Title: Rattus norvegicus Ddr1 (Epithelial discoidin domain-containing receptor 1)

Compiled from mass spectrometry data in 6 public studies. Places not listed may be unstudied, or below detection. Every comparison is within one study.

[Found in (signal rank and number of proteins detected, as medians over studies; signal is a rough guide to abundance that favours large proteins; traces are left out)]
INS-1E cells  rank 640 of 10000 (1 study)
urine  rank 810 of 1900 (1 study)
spinal cord  rank 1500 of 6000 (2 studies, 600 to 2300)
hippocampus  rank 3500 of 7300 (2 studies, 3200 to 3700)

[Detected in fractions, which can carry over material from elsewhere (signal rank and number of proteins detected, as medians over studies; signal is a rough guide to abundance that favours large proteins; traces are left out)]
INS-1E cells, membranes  rank 430 of 9300 (1 study)
INS-1E cells, nucleus  rank 840 of 9300 (1 study)
INS-1E cells, cytoplasm  rank 900 of 6800 (1 study)

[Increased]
NHE6 knockout vs wild type [hippocampus of young (1.5-month-old) male rats]: 1.7-fold (n=7)
NHE6 knockout vs wild type [hippocampus of 8.5-month-old male rats]: 1.5-fold (n=7)